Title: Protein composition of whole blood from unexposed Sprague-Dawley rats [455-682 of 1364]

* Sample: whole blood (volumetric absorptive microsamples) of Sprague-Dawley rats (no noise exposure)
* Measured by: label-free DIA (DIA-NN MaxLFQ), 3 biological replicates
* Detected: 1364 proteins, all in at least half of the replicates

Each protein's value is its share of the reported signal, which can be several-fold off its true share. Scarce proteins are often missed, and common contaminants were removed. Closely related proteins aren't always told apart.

Gene	Description	Abundance (ppm)
Btf3l6	Transcription factor BTF3	98
Fech	Ferrochelatase	97
Lrrc32	Transforming growth factor beta activator LRRC32	96
Cct5	T-complex protein 1 subunit epsilon	96
Ptprc	Receptor-type tyrosine-protein phosphatase C	96
Ndufb1	NADH dehydrogenase [ubiquinone] 1 beta subcomplex subunit 1	95
Actr3	Actin-related protein 3	94
Abcf1	ATP-binding cassette sub-family F member 1	93
Abcb4	Phosphatidylcholine translocator ABCB4	93
Rpl12	Large ribosomal subunit protein uL11	93
Ahsa1	Activator of 90 kDa heat shock protein ATPase homolog 1	92
LOC120102889		92
Uqcrfs1	Cytochrome b-c1 complex subunit Rieske, mitochondrial	92
Ppa1	inorganic diphosphatase	90
Psma1	Proteasome subunit alpha type-1	90
Psen2	Presenilin-2	90
Usp9x	ubiquitinyl hydrolase 1	90
Nudcd2	NudC domain-containing protein 2	89
Hspe1	10 kDa heat shock protein, mitochondrial	89
Ly6c	Ly6-C antigen	89
Svip	Small VCP/p97-interacting protein	89
Cyb5r3	NADH-cytochrome b5 reductase 3	88
Cs	Citrate synthase, mitochondrial	88
Irag1	Inositol 1,4,5-triphosphate receptor associated 1	88
Ssr1	Translocon-associated protein subunit alpha	87
Tmed7	Transmembrane emp24 domain-containing protein 7	87
Nme2	Nucleoside diphosphate kinase B	86
Psmb7	Proteasome subunit beta type-7	86
Vdac3	Non-selective voltage-gated ion channel VDAC3	85
Sec61b		85
Ola1	Obg-like ATPase 1	85
Cct4	T-complex protein 1 subunit delta	84
C4	Complement C4	84
Rab1b	small monomeric GTPase	84
Pde5a	Phosphodiesterase	84
Itga6	Integrin subunit alpha 6	84
Mpo	Myeloperoxidase	83
Prnp	Major prion protein	82
Rasa3	Ras GTPase-activating protein 3	82
Rpl9	Large ribosomal subunit protein uL6	82
Ambp	Protein AMBP	82
Coro1a	Coronin-1A	82
Mgst3	Microsomal glutathione S-transferase 3	82
Cfh	Complement factor H	82
Cd177	CD177 molecule	82
Tomm70	Mitochondrial import receptor subunit TOM70	82
Chmp4b	Charged multivesicular body protein 4B	82
Wbp2	WW domain binding protein 2	81
Tpm1	Tropomyosin 1	81
Praf2	PRA1 family protein	81
C2cd2	C2 calcium-dependent domain containing 2	81
Rpl34	Large ribosomal subunit protein eL34	81
Hadha	Trifunctional enzyme subunit alpha, mitochondrial	80
Slc25a37	Mitoferrin-1	80
H1-5	Histone H1.5	79
Tmem30a	Cell cycle control protein 50A	79
Gnaz	Guanine nucleotide-binding protein G(z) subunit alpha	79
Hnrnpu	Heterogeneous nuclear ribonucleoprotein U	79
Itih2	Inter-alpha-trypsin inhibitor heavy chain 2	79
Cfb	Complement factor B	78
Cd226	CD226 molecule	78
Pycr3	Pyrroline-5-carboxylate reductase 3	77
Wdr37	WD repeat-containing protein 37	77
Kpnb1	Importin subunit beta-1	77
Aco2	Aconitate hydratase, mitochondrial	77
Cisd2	CDGSH iron sulfur domain 2	76
Tapbp	TAP binding protein	75
Rpl13a	Large ribosomal subunit protein uL13	75
Eef2	Elongation factor 2	75
Rala	Ras-related protein Ral-A	75
Akr7a2	Aflatoxin B1 aldehyde reductase member 2	75
Cct8	T-complex protein 1 subunit theta	75
Pacs2	Phosphofurin acidic cluster sorting protein 2	75
Pgk1	Phosphoglycerate kinase 1	75
Ap2a2	AP-2 complex subunit alpha-2	74
Rab8a	Ras-related protein Rab-8A	74
Fis1	Mitochondrial fission 1 protein	74
Mdh2	Malate dehydrogenase, mitochondrial	74
Idh2	Isocitrate dehydrogenase [NADP], mitochondrial	74
Selenbp1	Methanethiol oxidase	74
Surf1		72
Vamp3	Vesicle-associated membrane protein 3	72
Itgam	Integrin subunit alpha D	72
Cavin1	Caveolae-associated protein 1	71
Ap2m1	AP-2 complex subunit mu	71
Lamp1	Lysosome-associated membrane glycoprotein 1	71
Podxl	Podocalyxin	70
Nsf	Vesicle-fusing ATPase	70
Atp5po	ATP synthase peripheral stalk subunit OSCP, mitochondrial	70
Klc1	Kinesin light chain 1	69
Slc30a1	Proton-coupled zinc antiporter SLC30A1	69
Ncstn	Nicastrin	69
Cybb	NADPH oxidase 2	69
Oxsr1	Serine/threonine-protein kinase OSR1	69
Gpx3	Glutathione peroxidase 3	69
Mfsd2b	Sphingosine-1-phosphate transporter MFSD2B	68
Gnl1	Guanine nucleotide-binding protein-like 1	68
P20759	Ig gamma-1 chain C region	68
Arhgap45	Rho GTPase activating protein 45	68
Apom	Apolipoprotein M	68
Selp	p-selectin	67
Capn2	Calpain-2 catalytic subunit	67
Cnbp	CCHC-type zinc finger nucleic acid binding protein	66
Clk2		66
Fkbp2	peptidylprolyl isomerase	66
Rps15a-ps3		66
Hbe2	Epsilon 2 globin	66
Rab35	Ras-related protein Rab-35	66
Tspan9	Tetraspanin-9	66
Ftl1/Ripor2	Ferritin light chain 1	66
Tpm4	Tropomyosin alpha-4 chain	65
Lman2	Lectin, mannose-binding 2	65
Tmod3	Tropomodulin 3	65
Llgl1	Lethal(2) giant larvae protein homolog 1	65
Vps13a	Vacuolar protein sorting 13 homolog A	64
Psmb4	Proteasome subunit beta type-4	64
Rab18	Ras-related protein Rab-18	64
Prdx4	Peroxiredoxin-4	64
Rpl32	Large ribosomal subunit protein eL32	64
Mtch2	Mitochondrial carrier 2	63
Clint1	Clathrin interactor 1	63
Dnm2	Dynamin-2	63
Atp5mk	ATP synthase F(0) complex subunit k, mitochondrial	63
Psmc1	26S proteasome regulatory subunit 4	63
Rpl38	Large ribosomal subunit protein eL38	62
Rab6a	Ras-related protein Rab-6A	62
Alox12	Polyunsaturated fatty acid lipoxygenase ALOX12	62
Atp6v0d1	V-type proton ATPase subunit	62
Zc3hav1	Zinc finger CCCH-type antiviral protein 1	61
Xk	Endoplasmic reticulum membrane adapter protein XK	61
Rpl24	Large ribosomal subunit protein eL24	61
H2az1	Histone H2A.Z	61
Evi2b	Ecotropic viral integration site 2B	60
Lyn	Tyrosine-protein kinase Lyn	60
Cpox	Oxygen-dependent coproporphyrinogen-III oxidase, mitochondrial	60
Gp6	Glycoprotein VI	59
Prdx3	Thioredoxin-dependent peroxide reductase, mitochondrial	59
Gpd2	Glycerol-3-phosphate dehydrogenase, mitochondrial	59
Ndufc2	NADH dehydrogenase [ubiquinone] 1 subunit C2	59
C4b	Complement C4B	59
Capzb	F-actin-capping protein subunit beta	58
Psma5	Proteasome subunit alpha type	58
Tmem205	Transmembrane protein 205	57
F2	Prothrombin	57
Smpdl3b	Acid sphingomyelinase-like phosphodiesterase	57
Crip2	Cysteine-rich protein 2	57
Ywhah	14-3-3 protein eta	57
Eif4g1	Eukaryotic translation initiation factor 4 gamma 1	56
Hmgb2	High mobility group protein B2	56
Rgs18	Regulator of G-protein signaling 18	56
Ltbp1	Latent-transforming growth factor beta-binding protein 1	56
Ehbp1l1	EH domain binding protein 1-like 1	56
Prxl2a	Peroxiredoxin-like 2A	56
Eif2s3	Eukaryotic translation initiation factor 2 subunit 3, X-linked	56
Rps12l4	40S ribosomal protein S12	55
Dlat	Dihydrolipoyllysine-residue acetyltransferase component of pyruvate dehydrogenase complex, mitochondrial	55
Serpina3n	Serine protease inhibitor A3N	54
Sphk1	Sphingosine kinase 1	54
Epx	Eosinophil peroxidase	54
Msn		54
Pkhd1l1	Fibrocystin-L	53
Tmx1	Thioredoxin-related transmembrane protein 1	53
Rnf123	E3 ubiquitin-protein ligase RNF123	52
Sod2	Superoxide dismutase [Mn], mitochondrial	52
Mpl	Thrombopoietin receptor	52
Ctsb	Cathepsin B	52
Emilin1	Elastin microfibril interfacer 1	52
Ap2b1	AP-2 complex subunit beta	52
Dars1	Aspartate--tRNA ligase, cytoplasmic	52
Rpn2	Dolichyl-diphosphooligosaccharide--protein glycosyltransferase subunit 2	52
Tpp2	Tripeptidyl-peptidase 2	51
Cfi	Complement factor I	51
Serpinc1	Serpin family C member 1	51
Serbp1	SERPINE1 mRNA-binding protein 1	51
Atp8a1		51
Prkcsh	Glucosidase 2 subunit beta	51
G6pdx	Glucose-6-phosphate 1-dehydrogenase	50
Sri	ADAM metallopeptidase domain 22	50
Mlec	Malectin	50
Alox5ap	Arachidonate 5-lipoxygenase-activating protein	50
Plscr4	Phospholipid scramblase	50
Gsto1	Glutathione S-transferase omega-1	50
Esyt2	Extended synaptotagmin-2	50
Cand1	Cullin-associated NEDD8-dissociated protein 1	50
Gspt1	G1 to S phase transition 1	50
Stt3a	Dolichyl-diphosphooligosaccharide--protein glycosyltransferase subunit STT3A	50
Ube2n	Ubiquitin-conjugating enzyme E2 N	49
Rpl36l6	60S ribosomal protein L36	49
Pacs1	Phosphofurin acidic cluster sorting protein 1	49
Apon	Apolipoprotein N	49
Cxadr	Coxsackievirus and adenovirus receptor homolog	49
Rhog	Rho-related GTP-binding protein RhoG	49
Tex2	Testis expressed 2	49
Spn	Leukosialin	48
Tgm2	Protein-glutamine gamma-glutamyltransferase 2	48
ENSRNOG00000064589	Ig-like domain-containing protein	48
Ptrh2		48
Arl8b	ADP-ribosylation factor-like protein 8B	48
Clec16a	C-type lectin domain containing 16A	48
Slmap	Sarcolemmal membrane-associated protein	48
Dstn	Destrin	48
Gpld1	Phosphatidylinositol-glycan-specific phospholipase D	48
Pip4p1	Type 1 phosphatidylinositol 4,5-bisphosphate 4-phosphatase	48
Lmf2	Lipase maturation factor 2	48
Atp1b3	Sodium/potassium-transporting ATPase subunit beta-3	48
Tmem40	Transmembrane protein 40	48
Ilk	Scaffold protein ILK	47
Plekho2	Pleckstrin homology domain containing O2	47
Snca	Alpha-synuclein	47
Dhrs7	Dehydrogenase/reductase 7	47
Bcap29	B-cell receptor-associated protein	47
Stoml2	Stomatin-like protein 2, mitochondrial	46
Psmc6	26S proteasome regulatory subunit 10B	46
Mbl1	Mannose-binding protein A	46
Steap3	Metalloreductase STEAP3	46
Tardbp	TAR DNA-binding protein 43	46
Cald1	Non-muscle caldesmon	46
Ap2a1	AP-2 complex subunit alpha	45
Capza1	F-actin-capping protein subunit alpha-1	45
Arhgef1	Rho guanine nucleotide exchange factor 1	45
Stx12	Syntaxin-12	44
Ptpn1	Tyrosine-protein phosphatase non-receptor type 1	44
LOC134480579	Large ribosomal subunit protein eL21	44
Hsp90aa1	Heat shock protein HSP 90-alpha	44
Cnpy2	Canopy FGF signaling regulator 2	44
Ap1b1	AP complex subunit beta	44
Comt	Catechol O-methyltransferase	44
Tmem9	Tmem9 protein	43